**Bos taurus ANKRD40 protein (ANKRD40)**

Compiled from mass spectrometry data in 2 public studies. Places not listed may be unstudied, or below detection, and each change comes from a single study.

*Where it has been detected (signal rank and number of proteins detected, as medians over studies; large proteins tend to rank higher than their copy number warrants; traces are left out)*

  MDBK cells [rank 2100 of 3100 (1 study)]
  MDBK cells (Bos taurus with Caprine alphaherpesvirus 1) [rank 2200 of 3100 (1 study)]

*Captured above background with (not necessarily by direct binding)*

  anti-alpha4s pull-down vs OX8 control antibody pull-down, in immunoprecipitates from bovine testis: 15× (n=4)